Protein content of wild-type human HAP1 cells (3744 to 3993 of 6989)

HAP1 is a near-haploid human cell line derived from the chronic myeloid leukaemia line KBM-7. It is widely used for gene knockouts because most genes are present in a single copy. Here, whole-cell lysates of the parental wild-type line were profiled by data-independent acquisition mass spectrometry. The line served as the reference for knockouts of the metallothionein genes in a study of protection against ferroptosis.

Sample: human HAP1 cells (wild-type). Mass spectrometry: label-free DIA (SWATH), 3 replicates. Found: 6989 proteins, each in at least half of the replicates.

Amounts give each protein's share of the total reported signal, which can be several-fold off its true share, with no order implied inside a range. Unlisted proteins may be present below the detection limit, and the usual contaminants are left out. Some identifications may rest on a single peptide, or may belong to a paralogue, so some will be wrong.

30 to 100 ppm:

| symbol | protein id | protein name |
| --- | --- | --- |
| ANAPC4 | Q9UJX5 | Anaphase-promoting complex subunit 4 |
| ARL6IP6 | Q8N6S5 | ADP-ribosylation factor-like protein 6-interacting protein 6 |
| ATXN3 | P54252 | Ataxin-3 |
| CARMIL1 | Q5VZK9 | F-actin-uncapping protein LRRC16A |
| CRLF3 | Q8IUI8 | Cytokine receptor-like factor 3 |
| DHX8 | Q14562 | ATP-dependent RNA helicase DHX8 |
| FAHD2A | Q96GK7 | Oxaloacetate tautomerase FAHD2A, mitochondrial |
| FIBP | O43427 | Acidic fibroblast growth factor intracellular-binding protein |
| FPGS | Q05932 | Folylpolyglutamate synthase, mitochondrial |
| GLMN | Q92990 | Glomulin |
| HSP90AA4P | Q58FG1 | Putative heat shock protein HSP 90-alpha A4 |
| ISCA2 | Q86U28 | Iron-sulfur cluster assembly 2 homolog, mitochondrial |
| KIAA0319L | Q8IZA0 | Dyslexia-associated protein KIAA0319-like protein |
| KTI12 | Q96EK9 | Protein KTI12 homolog |
| LAMTOR5 | O43504 | Ragulator complex protein LAMTOR5 |
| MAPKAPK3 | Q16644 | MAP kinase-activated protein kinase 3 |
| MEPCE | Q7L2J0 | 7SK snRNA methylphosphate capping enzyme |
| MTFP1 | Q9UDX5 | Mitochondrial fission process protein 1 |
| NAA40 | Q86UY6 | N-alpha-acetyltransferase 40 |
| ORMDL1 | Q9P0S3 | ORM1-like protein 1 |
| PLXNB2 | O15031 | Plexin-B2 |
| POLR2J | P52435 | DNA-directed RNA polymerase II subunit RPB11-a |
| PRCC | Q92733 | Proline-rich protein PRCC |
| RAB6C | Q9H0N0 | Ras-related protein Rab-6C |
| RALYL | Q86SE5 | RNA-binding Raly-like protein |
| RTN4IP1 | Q8WWV3 | NAD(P)H oxidoreductase RTN4IP1, mitochondrial |
| SERPINB7 | O75635 | Serpin B7 |
| TACC2 | O95359 | Transforming acidic coiled-coil-containing protein 2 |
| TAOK1 | Q7L7X3 | Serine/threonine-protein kinase TAO1 |
| TMEM230 | Q96A57 | Transmembrane protein 230 |
| TOM1L1 | O75674 | TOM1-like protein 1 |
| TRAF2 | Q12933 | TNF receptor-associated factor 2 |
| TRAM1 | Q15629 | Translocating chain-associated membrane protein 1 |
| TRIM27 | P14373 | Zinc finger protein RFP |
| VCPIP1 | Q96JH7 | Deubiquitinating protein VCPIP1 |
| WIPF3 | A6NGB9 | WAS/WASL-interacting protein family member 3 |

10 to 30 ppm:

| gene | protein id | description |
| --- | --- | --- |
| ACAD8 | Q9UKU7 | Isobutyryl-CoA dehydrogenase, mitochondrial |
| ACBD6 | Q9BR61 | Acyl-CoA-binding domain-containing protein 6 |
| ACD | Q96AP0 | Adrenocortical dysplasia protein homolog |
| ACSS2 | Q9NR19 | Acetyl-coenzyme A synthetase, cytoplasmic |
| ACYP1 | P07311 | Acylphosphatase-1 |
| ADAM9 | Q13443 | Disintegrin and metalloproteinase domain-containing protein 9 |
| AKAP8 | O43823 | A-kinase anchor protein 8 |
| ALDH4A1 | P30038 | Delta-1-pyrroline-5-carboxylate dehydrogenase, mitochondrial |
| ALDH5A1 | P51649 | Succinate-semialdehyde dehydrogenase, mitochondrial |
| ALKBH4 | Q9NXW9 | Alpha-ketoglutarate-dependent dioxygenase alkB homolog 4 |
| ANAPC5 | Q9UJX4 | Anaphase-promoting complex subunit 5 |
| ANK2 | Q01484 | Ankyrin-2 |
| ANKHD1 | Q8IWZ3 | Ankyrin repeat and KH domain-containing protein 1 |
| AP3S2 | P59780 | AP-3 complex subunit sigma-2 |
| APLP2 | Q06481 | Amyloid beta precursor like protein 2 |
| APTX | Q7Z2E3 | Aprataxin |
| ARHGAP12 | Q8IWW6 | Rho GTPase-activating protein 12 |
| ARHGAP8 | P85298 | Rho GTPase-activating protein 8 |
| ARMC8 | Q8IUR7 | Armadillo repeat-containing protein 8 |
| ASCC1 | Q8N9N2 | Activating signal cointegrator 1 complex subunit 1 |
| ATP9A | O75110 | Probable phospholipid-transporting ATPase IIA |
| ATXN2 | Q99700 | Ataxin-2 |
| BABAM2 | Q9NXR7 | BRISC and BRCA1-A complex member 2 |
| BAK1 | Q16611 | Bcl-2 homologous antagonist/killer |
| BANF1 | O75531 | Barrier-to-autointegration factor |
| BORCS5 | Q969J3 | BLOC-1-related complex subunit 5 |
| BRMS1L | Q5PSV4 | Breast cancer metastasis-suppressor 1-like protein |
| C12orf57 | Q99622 | Protein C10 |
| C17orf75 | Q9HAS0 | Protein Njmu-R1 |
| CAMK2G | Q13555 | Calcium/calmodulin-dependent protein kinase type II subunit gamma |
| CCDC88A | Q3V6T2 | Girdin |
| CCND2 | P30279 | G1/S-specific cyclin-D2 |
| CHEK2 | O96017 | Serine/threonine-protein kinase Chk2 |
| CHST14 | Q8NCH0 | Carbohydrate sulfotransferase 14 |
| CLK3 | P49761 | Dual specificity protein kinase CLK3 |
| COG2 | Q14746 | Conserved oligomeric Golgi complex subunit 2 |
| COG6 | Q9Y2V7 | Conserved oligomeric Golgi complex subunit 6 |
| COQ5 | Q5HYK3 | 2-methoxy-6-polyprenyl-1,4-benzoquinol methylase, mitochondrial |
| COQ7 | Q99807 | NADPH-dependent 3-demethoxyubiquinone 3-hydroxylase, mitochondrial |
| CORO1A | P31146 | Coronin-1A |
| COX20 | Q5RI15 | Cytochrome c oxidase assembly protein COX20, mitochondrial |
| CRELD2 | Q6UXH1 | Protein disulfide isomerase CRELD2 |
| CTNNA2 | P26232 | Catenin alpha-2 |
| CTU2 | Q2VPK5 | Cytoplasmic tRNA 2-thiolation protein 2 |
| CUEDC2 | Q9H467 | CUE domain-containing protein 2 |
| DHRS1 | Q96LJ7 | Dehydrogenase/reductase SDR family member 1 |
| DIAPH3 | Q9NSV4 | Protein diaphanous homolog 3 |
| DIDO1 | Q9BTC0 | Death-inducer obliterator 1 |
| DNAJC5 | Q9H3Z4 | DnaJ homolog subfamily C member 5 |
| DNAJC8 | O75937 | DnaJ homolog subfamily C member 8 |
| DYNLRB1 | Q9NP97 | Dynein light chain roadblock-type 1 |
| EEF2K | O00418 | Eukaryotic elongation factor 2 kinase |
| EIF3J | O75822 | Eukaryotic translation initiation factor 3 subunit J |
| EPN2 | O95208 | Epsin-2 |
| ERAP1 | Q9NZ08 | Endoplasmic reticulum aminopeptidase 1 |
| ETFDH | Q16134 | Electron transfer flavoprotein-ubiquinone oxidoreductase, mitochondrial |
| FBXL12 | Q9NXK8 | F-box/LRR-repeat protein 12 |
| FBXO41 | Q8TF61 | F-box only protein 41 |
| FCF1 | Q9Y324 | rRNA-processing protein FCF1 homolog |
| FHL2 | Q14192 | Four and a half LIM domains protein 2 |
| FN3KRP | Q9HA64 | Ketosamine-3-kinase |
| FNBP4 | Q8N3X1 | Formin-binding protein 4 |
| GAA | P10253 | Lysosomal alpha-glucosidase |
| GCDH | Q92947 | Glutaryl-CoA dehydrogenase, mitochondrial |
| GCFC2 | P16383 | Intron Large complex component GCFC2 |
| GEMIN2 | O14893 | Gem-associated protein 2 |
| GFM2 | Q969S9 | Ribosome-releasing factor 2, mitochondrial |
| GFPT2 | O94808 | Glutamine--fructose-6-phosphate aminotransferase [isomerizing] 2 |
| GK | P32189 | Glycerol kinase |
| GLTP | Q9NZD2 | Glycolipid transfer protein |
| GMEB1 | Q9Y692 | Glucocorticoid modulatory element-binding protein 1 |
| GNPAT | O15228 | Dihydroxyacetone phosphate acyltransferase |
| GOLM2 | Q6P4E1 | Protein GOLM2 |
| GPATCH8 | Q9UKJ3 | G patch domain-containing protein 8 |
| GRIPAP1 | Q4V328 | GRIP1-associated protein 1 |
| GRPEL2 | Q8TAA5 | GrpE protein homolog 2, mitochondrial |
| GULP1 | Q9UBP9 | PTB domain-containing engulfment adapter protein 1 |
| HAUS1 | Q96CS2 | HAUS augmin-like complex subunit 1 |
| HAUS7 | Q99871 | HAUS augmin-like complex subunit 7 |
| HERC2 | O95714 | E3 ubiquitin-protein ligase HERC2 |
| HINT3 | Q9NQE9 | Adenosine 5'-monophosphoramidase HINT3 |
| ICE2 | Q659A1 | Little elongation complex subunit 2 |
| IFT88 | Q13099 | Intraflagellar transport protein 88 homolog |
| INF2 | Q27J81 | Inverted formin-2 |
| IRAK1 | P51617 | Interleukin-1 receptor-associated kinase 1 |
| IRF2BP1 | Q8IU81 | Interferon regulatory factor 2-binding protein 1 |
| ISG20L2 | Q9H9L3 | Interferon-stimulated 20 kDa exonuclease-like 2 |
| ISOC2 | Q96AB3 | Isochorismatase domain-containing protein 2 |
| ITGA6 | P23229 | Integrin alpha-6 |
| KAT8 | Q9H7Z6 | Histone acetyltransferase KAT8 |
| KCMF1 | Q9P0J7 | E3 ubiquitin-protein ligase KCMF1 |
| KCT2 | Q8NC54 | Keratinocyte-associated transmembrane protein 2 |
| KCTD10 | Q9H3F6 | BTB/POZ domain-containing adapter for CUL3-mediated RhoA degradation protein 3 |
| KCTD12 | Q96CX2 | BTB/POZ domain-containing protein KCTD12 |
| KHDC4 | Q7Z7F0 | KH homology domain-containing protein 4 |
| KIAA2013 | Q8IYS2 | Uncharacterized protein KIAA2013 |
| KIDINS220 | Q9ULH0 | Kinase D-interacting substrate of 220 kDa |
| KLHDC4 | Q8TBB5 | Kelch domain-containing protein 4 |
| KLHL13 | Q9P2N7 | Kelch-like protein 13 |
| KRAS | P01116 | GTPase KRas |
| LIN28B | Q6ZN17 | Protein lin-28 homolog B |
| LRBA | P50851 | Lipopolysaccharide-responsive and beige-like anchor protein |
| LRP1 | Q07954 | Prolow-density lipoprotein receptor-related protein 1 |
| LRRC41 | Q15345 | Leucine-rich repeat-containing protein 41 |
| MACROH2A2 | Q9P0M6 | Core histone macro-H2A.2 |
| MANF | P55145 | Mesencephalic astrocyte-derived neurotrophic factor |
| MAP2K7 | O14733 | Dual specificity mitogen-activated protein kinase kinase 7 |
| MAPKAPK5 | Q8IW41 | MAP kinase-activated protein kinase 5 |
| MAPRE3 | Q9UPY8 | Microtubule-associated protein RP/EB family member 3 |
| MARK3 | P27448 | MAP/microtubule affinity-regulating kinase 3 |
| MED4 | Q9NPJ6 | Mediator of RNA polymerase II transcription subunit 4 |
| METTL1 | Q9UBP6 | tRNA (guanine-N(7)-)-methyltransferase |
| METTL14 | Q9HCE5 | N(6)-adenosine-methyltransferase non-catalytic subunit METTL14 |
| MFGE8 | Q08431 | Lactadherin |
| MGMT | P16455 | Methylated-DNA--protein-cysteine methyltransferase |
| MICAL1 | Q8TDZ2 | [F-actin]-monooxygenase MICAL1 |
| MKKS | Q9HB66 | Alternative protein MKKS |
| MMAB | Q96EY8 | Corrinoid adenosyltransferase MMAB |
| MME | P08473 | Neprilysin |
| MON1B | Q7L1V2 | Vacuolar fusion protein MON1 homolog B |
| MRPL27 | Q9P0M9 | Large ribosomal subunit protein bL27m |
| MRPS30 | Q9NP92 | Large ribosomal subunit protein mL65 |
| MTHFS | P49914 | 5-formyltetrahydrofolate cyclo-ligase |
| MTMR9 | Q96QG7 | Myotubularin-related protein 9 |
| MYADM | Q96S97 | Myeloid-associated differentiation marker |
| MYO18A | Q92614 | Unconventional myosin-XVIIIa |
| MYOF | Q9NZM1 | Myoferlin |
| NAAA | Q02083 | N-acylethanolamine-hydrolyzing acid amidase |
| NARF | Q9UHQ1 | Nuclear prelamin A recognition factor |
| NELFE | P18615 | Negative elongation factor E |
| NFIC | P08651 | Nuclear factor 1 C-type |
| NFKB1 | P19838 | Nuclear factor NF-kappa-B p105 subunit |
| NSD3 | Q9BZ95 | Histone-lysine N-methyltransferase NSD3 |
| NT5C3A | Q9H0P0 | Cytosolic 5'-nucleotidase 3A |
| OTULIN | Q96BN8 | Ubiquitin thioesterase otulin |
| PARG | Q86W56 | Poly(ADP-ribose) glycohydrolase |
| PATL1 | Q86TB9 | Protein PAT1 homolog 1 |
| PAWR | Q96IZ0 | PRKC apoptosis WT1 regulator protein |
| PCBP4 | P57723 | Poly(rC)-binding protein 4 |
| PDCD2 | Q16342 | Programmed cell death protein 2 |
| PDS5B | Q9NTI5 | Sister chromatid cohesion protein PDS5 homolog B |
| PEX19 | P40855 | Peroxisomal biogenesis factor 19 |
| PFKFB3 | Q16875 | 6-phosphofructo-2-kinase/fructose-2,6-bisphosphatase 3 |
| PHF14 | O94880 | PHD finger protein 14 |
| PHKB | Q93100 | Phosphorylase b kinase regulatory subunit beta |
| PHRF1 | Q9P1Y6 | PHD and RING finger domain-containing protein 1 |
| PI4K2B | Q8TCG2 | Phosphatidylinositol 4-kinase type 2-beta |
| PI4KB | Q9UBF8 | Phosphatidylinositol 4-kinase beta |
| PMF1 | Q6P1K2 | Polyamine-modulated factor 1 |
| PNMA2 | Q9UL42 | Paraneoplastic antigen Ma2 |
| POFUT1 | Q9H488 | GDP-fucose protein O-fucosyltransferase 1 |
| POGLUT2 | Q6UW63 | Protein O-glucosyltransferase 2 |
| PPFIBP2 | Q8ND30 | Liprin-beta-2 |
| PPP2R5A | Q15172 | Serine/threonine-protein phosphatase 2A 56 kDa regulatory subunit alpha isoform |
| PRRC2A | P48634 | Protein PRRC2A |
| PUS3 | Q9BZE2 | tRNA pseudouridine(38/39) synthase |
| RAB12 | Q6IQ22 | Ras-related protein Rab-12 |
| RAB5B | P61020 | Ras-related protein Rab-5B |
| RABGAP1 | Q9Y3P9 | Rab GTPase-activating protein 1 |
| REPS1 | Q96D71 | RalBP1-associated Eps domain-containing protein 1 |
| RFLNB | Q8N5W9 | Refilin-B |
| RPAP1 | Q9BWH6 | RNA polymerase II-associated protein 1 |
| SAMD4B | Q5PRF9 | Protein Smaug homolog 2 |
| SAPCD2 | Q86UD0 | Suppressor APC domain-containing protein 2 |
| SCAF11 | Q99590 | Protein SCAF11 |
| SEL1L | Q9UBV2 | Protein sel-1 homolog 1 |
| SELENON | Q9NZV5 | Selenoprotein N |
| SEPHS2 | Q99611 | Selenide, water dikinase 2 |
| SLC25A16 | P16260 | Solute carrier family 25 member 16 |
| SLC43A2 | Q8N370 | Large neutral amino acids transporter small subunit 4 |
| SLC44A1 | Q8WWI5 | Choline transporter-like protein 1 |
| SMC5 | Q8IY18 | Structural maintenance of chromosomes protein 5 |
| SMG5 | Q9UPR3 | Nonsense-mediated mRNA decay factor SMG5 |
| SMTN | P53814 | Smoothelin |
| SPDL1 | Q96EA4 | Protein Spindly |
| SPOUT1 | Q5T280 | 28S rRNA (uridine-N(3))-methyltransferase |
| SPRYD7 | Q5W111 | SPRY domain-containing protein 7 |
| SRC | P12931 | Proto-oncogene tyrosine-protein kinase Src |
| STARD3NL | O95772 | STARD3 N-terminal-like protein |
| STK11IP | Q8N1F8 | Serine/threonine-protein kinase 11-interacting protein |
| STX10 | O60499 | Syntaxin-10 |
| STX4 | Q12846 | Syntaxin-4 |
| SYNGR1 | O43759 | Synaptogyrin-1 |
| TAP1 | Q03518 | Antigen peptide transporter 1 |
| TARBP2 | Q15633 | RISC-loading complex subunit TARBP2 |
| TBC1D9B | Q66K14 | TBC1 domain family member 9B |
| TDO2 | P48775 | Tryptophan 2,3-dioxygenase |
| THYN1 | Q9P016 | Thymocyte nuclear protein 1 |
| TMEM115 | Q12893 | Transmembrane protein 115 |
| TMEM259 | Q4ZIN3 | Membralin |
| TMEM87A | Q8NBN3 | Transmembrane protein 87A |
| TOMM5 | Q8N4H5 | Mitochondrial import receptor subunit TOM5 homolog |
| TRAPPC11 | Q7Z392 | Trafficking protein particle complex subunit 11 |
| TRIM21 | P19474 | E3 ubiquitin-protein ligase TRIM21 |
| TSPAN13 | O95857 | Tetraspanin-13 |
| TTC38 | Q5R3I4 | Tetratricopeptide repeat protein 38 |
| UBIAD1 | Q9Y5Z9 | UbiA prenyltransferase domain-containing protein 1 |
| UBXN6 | Q9BZV1 | UBX domain-containing protein 6 |
| UFSP2 | Q9NUQ7 | Ufm1-specific protease 2 |
| UNG | P13051 | Uracil-DNA glycosylase |
| USP48 | Q86UV5 | Ubiquitin carboxyl-terminal hydrolase 48 |
| VRK2 | Q86Y07 | Serine/threonine-protein kinase VRK2 |
| VTI1B | Q9UEU0 | Vesicle transport through interaction with t-SNAREs homolog 1B |
| WDR73 | Q6P4I2 | Integrator complex assembly factor WDR73 |
| WDR76 | Q9H967 | WD repeat-containing protein 76 |
| XIAP | P98170 | E3 ubiquitin-protein ligase XIAP |
| XRN1 | Q8IZH2 | 5'-3' exoribonuclease 1 |
| ZC3H7B | Q9UGR2 | Zinc finger CCCH domain-containing protein 7B |
| ZFYVE19 | Q96K21 | Abscission/NoCut checkpoint regulator |
| ZMIZ1 | Q9ULJ6 | Zinc finger MIZ domain-containing protein 1 |
| ZMYM2 | Q9UBW7 | Zinc finger MYM-type protein 2 |
| ZNF280C | Q8ND82 | Zinc finger protein 280C |
| ZNF330 | Q9Y3S2 | Zinc finger protein 330 |
| ZZEF1 | O43149 | Zinc finger ZZ-type and EF-hand domain-containing protein 1 |